**Cer 41:1;O2**

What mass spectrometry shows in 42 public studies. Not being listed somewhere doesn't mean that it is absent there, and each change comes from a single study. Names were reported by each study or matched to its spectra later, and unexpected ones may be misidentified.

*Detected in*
- blood plasma (Homo sapiens) | 8 studies
- cerebral cortex (Mus musculus) | 3 studies
- blood serum (Homo sapiens) | 2 studies
- basal ganglia (Mus musculus) | 2 studies
- cerebellum (Mus musculus) | 2 studies
- hippocampus (Mus musculus) | 2 studies
- hypothalamus (Mus musculus) | 2 studies
- medulla (Mus musculus) | 2 studies
- midbrain (Mus musculus) | 2 studies
- olfactory bulb (Mus musculus) | 2 studies
- pons (Mus musculus) | 2 studies
- thalamus (Mus musculus) | 2 studies
- heart (Mus musculus) | 2 studies
- blood plasma (Rattus norvegicus) | 2 studies
- follicular fluid (Bos taurus) | 1 study
- duodenum (Canis lupus familiaris) | 1 study
- ileum (Canis lupus familiaris) | 1 study
- colon (Canis lupus familiaris) | 1 study
- rectum (Canis lupus familiaris) | 1 study
- skeletal muscle (Danio rerio) | 1 study
- fruit (Fragaria x ananassa) | 1 study
- MDA-MB-468 cells (Homo sapiens) | 1 study
- adipocytes (Homo sapiens) | 1 study
- urine (Homo sapiens) | 1 study
- kidney (Homo sapiens) | 1 study
- K562 cells (Homo sapiens) | 1 study
- jejunum lumen (Homo sapiens) | 1 study
- liver (Homo sapiens) | 1 study
- umbilical cord blood plasma (Homo sapiens) | 1 study
- cord blood plasma (Homo sapiens) | 1 study
- A375 cells (Homo sapiens) | 1 study
- MIA PaCa-2 cells (Homo sapiens) | 1 study
- frontal cortex (Homo sapiens) | 1 study
- RCC4 cells (Homo sapiens) | 1 study
- juvenile whole animal (Metacarcinus magister) | 1 study
- cecal contents (Mus musculus) | 1 study
- proximal small intestine (Mus musculus) | 1 study
- peritoneal macrophages (Mus musculus) | 1 study
- bone marrow-derived macrophages (Mus musculus) | 1 study
- gastric antrum (Mus musculus) | 1 study
- gastric corpus (Mus musculus) | 1 study
- lung airways (Mus musculus) | 1 study
- blood serum (Mus musculus) | 1 study
- blood serum (Mus musculus with Toxoplasma gondii) | 1 study
- feces (Mus musculus) | 1 study
- leaf (Ocimum basilicum) | 1 study
- blood serum (Rattus norvegicus) | 1 study
- gastrocnemius muscle (Rattus norvegicus) | 1 study
- heart (Rattus norvegicus) | 1 study
- kidney (Rattus norvegicus) | 1 study
- lung (Rattus norvegicus) | 1 study
- liver (Rattus norvegicus) | 1 study
- brown adipose tissue (Rattus norvegicus) | 1 study
- white adipose tissue (Rattus norvegicus) | 1 study
- cultured cells (Trypanosoma brucei brucei) | 1 study

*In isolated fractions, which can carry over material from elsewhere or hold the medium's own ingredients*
- blood plasma, HDL (Homo sapiens) | 1 study
- frontal cortex, extracellular vesicles (Homo sapiens) | 1 study
- gastric antrum, isolated glands (Mus musculus) | 1 study
- gastric corpus, isolated glands (Mus musculus) | 1 study

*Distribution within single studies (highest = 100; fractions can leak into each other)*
- Mus musculus: hypothalamus 100, midbrain 77, thalamus 69, pons 68, down to cerebellum 36

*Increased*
- feces of adult C57BL/6 mice; specific-pathogen-free microbiota vs germ-free: 3.5x (n=6)
- human MDA-MB-468 breast cancer cells; 370 µM homocysteine for 8 h vs 100 µM methionine at 0 h: 1.5x (n=3)

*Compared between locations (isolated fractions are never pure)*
- Mus musculus; bone marrow-derived macrophages vs resident peritoneal macrophages: 2.3x higher (n=6)
- brain regions of 92-week-old wild-type C57BL/6N mice; cerebellum vs cerebral cortex: 1.9x lower (n=16)
- Homo sapiens; cord blood vs first trimester maternal plasma: 3.5x lower (n=44)